**NIPA-like domain containing 3 (Nipal3), Rattus norvegicus [D3ZZI0]**

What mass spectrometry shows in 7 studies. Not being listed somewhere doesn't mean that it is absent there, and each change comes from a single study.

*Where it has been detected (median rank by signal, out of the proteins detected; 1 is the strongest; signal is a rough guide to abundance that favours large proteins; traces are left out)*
INS-1E cells | rank 5000 of 10000 (1 study)
hippocampus | rank 5000 of 8900 (2 studies, 4300 to 5700)
neurointermediate lobe of pituitary | rank 4500 of 7400 (2 studies, 4200 to 4900)

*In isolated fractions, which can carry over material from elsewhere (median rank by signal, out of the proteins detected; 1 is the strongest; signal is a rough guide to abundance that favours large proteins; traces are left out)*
brain, synaptic vesicles | rank 220 of 2300 (2 studies, 220 to 230)

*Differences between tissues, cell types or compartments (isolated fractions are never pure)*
Rattus norvegicus brain | synaptic vesicle fraction vs synaptosome fraction | 18-fold higher (n=3)
Rattus norvegicus INS-1E cells | cytoplasm vs total lysate | 8.8-fold lower (n=3)
Rattus norvegicus INS-1E cells | nucleus vs total lysate | 1.6-fold lower (n=3)